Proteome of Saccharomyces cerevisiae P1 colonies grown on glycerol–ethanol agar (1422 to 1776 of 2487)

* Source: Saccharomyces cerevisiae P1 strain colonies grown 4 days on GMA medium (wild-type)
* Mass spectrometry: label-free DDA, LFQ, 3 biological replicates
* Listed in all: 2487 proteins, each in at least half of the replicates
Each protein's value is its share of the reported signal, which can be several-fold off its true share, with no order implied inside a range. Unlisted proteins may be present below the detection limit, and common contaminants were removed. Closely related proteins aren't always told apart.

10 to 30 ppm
ADD66 [P36040]; ADP1 [P25371]; AFG1 [P32317]; AFG3 [P39925]; AIM14 [P53109]; AIM3 [P38266]; AIM36 [Q03798]; AIM46 [P38885]; AIM7 [Q12156]; AKL1 [P38080]; ALG9 [P53868]; APL5 [Q08951]; APN1 [P22936]; ARG5,6 [Q01217]; ARL1 [P38116]; ARO7 [P32178]; ARP4 [P80428]; ARP5 [P53946]; ASK1 [P35734]; ATG3 [P40344]; ATH1 [P48016]; ATM1 [P40416].
ATP11 [P32453]; AVT3 [P36062]; BCP1 [Q06338]; BDF1 [P35817]; BDH2 [P39713]; BNA3 [P47039]; BNI1 [P41832]; BNI4 [P53858]; BUD14 [P27637]; BUD27 [P43573]; CAB2 [P40506]; CAB3 [P36076]; CAF16 [P43569]; CAT8 [P39113]; CBP6 [P07253]; CCC1 [P47818]; CDC53 [Q12018]; CDC73 [Q06697]; CEG1 [Q01159]; CKA2 [P19454]; CKB1 [P43639]; CMC1 [P36064].
CNL1 [Q06333]; COQ1 [P18900]; COT1 [P32798]; COX20 [Q04935]; CRZ1 [P53968]; CSE1 [P33307]; CYR1 [P08678]; DAD2 [P36162]; DET1 [Q99288]; DFM1 [Q12743]; DID4 [P36108]; DIG1 [Q03063]; DOT5 [P40553]; DPH5 [P32469]; DPL1 [Q05567]; DRS1 [P32892]; DSD1 [P53095]; DUS3 [Q06053]; DUT1 [P33317]; DYN2 [Q02647]; EBP2 [P36049]; EFM5 [P53200].
EGO2 [Q3E830]; ELF1 [P36053]; ELO2 [P25358]; EMC10 [Q12025]; EMC5 [P40540]; EMP70 [P32802]; ENT1 [Q12518]; ERB1 [Q04660]; ERG1 [P32476]; ERV29 [P53337]; ESF1 [Q06344]; ETT1 [Q08421]; FAP7 [Q12055]; FAR3 [P46671]; FAT1 [P38225]; FET5 [P43561]; FMP25 [Q08023]; FYV8 [P46949]; GET2 [P40056]; GID8 [P40208]; GLE1 [Q12315]; GLG2 [P47011].
GLN3 [P18494]; GNA1 [P43577]; GOS1 [P38736]; GRH1 [Q04410]; GRX7 [P38068]; GTS1 [P40956]; GTT3 [P39996]; HIS1 [P00498]; HOS3 [Q02959]; HRB1 [P38922]; HRR25 [P29295]; HRT1 [Q08273]; IAH1 [P41734]; IES1 [P43579]; IES3 [Q12345]; IES4 [Q08561]; IMP2' [P32351]; INP53 [Q12271]; ISA2 [Q12425]; ISN1 [Q99312]; ISU1 [Q03020]; ISW1 [P38144].
JAC1 [P53193]; KCS1 [Q12494]; KIN1 [P13185]; KTR3 [P38130]; KTR4 [P38131]; KXD1 [P53158]; LAS17 [Q12446]; LEE1 [Q02799]; LEM3 [P42838]; LHS1 [P36016]; LIP1 [Q03579]; LIP5 [P32875]; LNP1 [P38878]; LPX1 [Q12405]; LSG1 [P53145]; LSM1 [P47017]; LSM12 [P38828]; LSM4 [P40070]; LSM7 [P53905]; LYS20 [P48570]; MAK21 [Q12176]; MCM3 [P24279].
MEH1 [Q02205]; MET13 [P53128]; MET22 [P32179]; MNN5 [P46982]; MNN9 [P39107]; MNS1 [P32906]; MPD2 [Q99316]; MPP10 [P47083]; MRN1 [Q08925]; MRP20 [P32387]; MRP51 [Q02950]; MRP7 [P12687]; MRPL11 [P36521]; MRPL17 [P36528]; MRPL20 [P22354]; MRPL22 [P53881]; MRPL3 [P36516]; MRPL40 [P36534]; MRPL50 [P53724]; MRPL8 [P22353]; MRPS17 [Q03246]; MRPS28 [P21771].
MRPS35 [P53292]; MRPS8 [Q03799]; MRPS9 [P38120]; MTR4 [P47047]; MYO3 [P36006]; MZM1 [Q03429]; NBR9 [Q08954]; NCE103 [P53615]; NDE2 [Q07500]; NGG1 [P32494]; NGR1 [P32831]; NMA2 [P53204]; NMT1 [P14743]; NNR2 [P36059]; NOG1 [Q02892]; NOP10 [Q6Q547]; NOP12 [Q08208]; NPA3 [P47122]; NUP116 [Q02630]; NUP145 [P49687]; NUP49 [Q02199]; NUP85 [P46673].
NUT2 [Q06213]; NVJ1 [P38881]; OCA1 [P50946]; OCH1 [P31755]; OSH2 [Q12451]; OST1 [P41543]; OXP1 [P28273]; PAM1 [P37304]; PAM17 [P36147]; PAN5 [P38787]; PBA1 [Q05778]; PDH1 [Q12428]; PEX11 [Q12462]; PEX30 [Q06169]; PGA3 [Q12746]; PGC1 [Q08959]; PHO13 [P19881]; PHO85 [P17157]; PMT4 [P46971]; PPH22 [P23595]; PPT1 [P53043]; PRP43 [P53131].
PSE1 [P32337]; PSG1 [P36081]; PTC5 [Q12511]; PTC7 [P38797]; PTI1 [P39927]; PTR2 [P32901]; PUF4 [P25339]; PUP1 [P25043]; PUS4 [P48567]; PUS7 [Q08647]; PXP1 [P39994]; PYK2 [P52489]; RBD2 [Q12270]; RBG2 [P53295]; RBK1 [P25332]; RCF1 [Q03713]; REH1 [Q06709]; RET3 [P53600]; RFA3 [P26755]; RFC3 [P38629]; RHO5 [P53879]; RIM11 [P38615].
RLP7 [P40693]; RNA15 [P25299]; RNR1 [P21524]; RNY1 [Q02933]; ROT2 [P38138]; RPA14 [P50106]; RPA49 [Q01080]; RPB7 [P34087]; RPC37 [P36121]; RPL22B [P56628]; RPO31 [P04051]; RRF1 [P38771]; RRP6 [Q12149]; RSC4 [Q02206]; RSM10 [Q03201]; RSM23 [Q01163]; RSM25 [P40496]; RSM26 [P47141]; RTG1 [P32607]; SAP190 [P36123]; SAS10 [Q12136]; SBH2 [P52871].
SCO1 [P23833]; SCO2 [P38072]; SDH5 [Q08230]; SEC22 [P22214]; SEY1 [Q99287]; SFT1 [P43682]; SFT2 [P38166]; SHE3 [P38272]; SHG1 [P38337]; SIF2 [P38262]; SIL1 [Q08199]; SIP5 [P40210]; SIS2 [P36024]; SKI2 [P35207]; SLC1 [P33333]; SLF1 [Q12034]; SLO1 [Q3E784]; SLT2 [Q00772]; SLY1 [P22213]; SML1 [Q04964]; SNF12 [P53628]; SNL1 [P40548].
SOL1 [P50278]; SPC24 [Q04477]; SPG1 [P50088]; SPS19 [P32573]; SRB6 [P32570]; SRB7 [P47822]; SRC1 [Q03707]; SRP101 [P32916]; SRP14 [P38985]; SRP21 [P32342]; SRP72 [P38688]; SRX1 [P36077]; SSQ1 [Q05931]; STE4 [P18851]; STH1 [P32597]; STO1 [P34160]; STT3 [P39007]; SUM1 [P46676]; SUN4 [P53616]; SVL3 [Q03088]; SWH1 [P35845]; TAF10 [Q12030].
TAF6 [P53040]; TAF9 [Q05027]; TAN1 [P53072]; TCO89 [Q08921]; TED1 [P40533]; TFA2 [P36145]; TFB6 [Q08816]; TFG2 [P41896]; TLG1 [Q03322]; TLG2 [Q08144]; TMA46 [Q12000]; TOA2 [P32774]; TOM1 [Q03280]; TPK2 [P06245]; TRI1 [Q05024]; TRM1 [P15565]; TRP1 [P00912]; TRR2 [P38816]; TSC13 [Q99190]; TSR4 [P25040]; TUB3 [P09734]; TVP18 [Q04767].
UBC7 [Q02159]; UBP14 [P38237]; UBX5 [Q06682]; UBX7 [P38349]; UFD2 [P54860]; URA8 [P38627]; URE2 [P23202]; UTP14 [Q04500]; UTP22 [P53254]; VBA4 [Q04602]; VID27 [P40157]; VPS60 [Q03390]; VPS74 [Q06385]; VTA1 [Q06263]; VTC4 [P47075]; YBR062C [P38239]; YBR137W [P38276]; YBT1 [P32386]; YCR016W [P25617]; YCR090C [P25654]; YDL218W [Q07629]; YDR381C-A [Q3E6R5].
YER034W [P40022]; YET1 [P35723]; YGR021W [P53212]; YGR126W [P53274]; YGR201C [P42936]; YHR122W [P38829]; YIP4 [P53093]; YJR085C [P47131]; YKL063C [P35725]; YLH47 [Q06493]; YML6 [P51998]; YMR178W [Q03219]; YMR262W [P38430]; YNL035C [P53962]; YNL115C [P53925]; YOL098C [Q12496]; YOR131C [Q12486]; YOR289W [Q12012]; YPK1 [P12688]; YPR063C [Q12160]; YPT32 [P51996]; YRB2 [P40517].
YSC84 [P32793]; YTA7 [P40340]; ZRC1 [P20107].